== VCL (Vinculin) in Chlorocebus sabaeus [A0A0D9R9G7] ==

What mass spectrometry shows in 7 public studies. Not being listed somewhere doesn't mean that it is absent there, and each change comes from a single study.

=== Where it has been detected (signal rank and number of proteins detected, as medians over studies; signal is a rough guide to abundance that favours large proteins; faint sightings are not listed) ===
Vero E6 cells; rank 51 of 5100 (2 studies, 38 to 64)
Vero E6 cells (Chlorocebus sabaeus with Severe acute respiratory syndrome coronavirus 2); rank 160 of 2900 (6 studies, 27 to 250)
COS-7 cells; rank 390 of 7900 (1 study)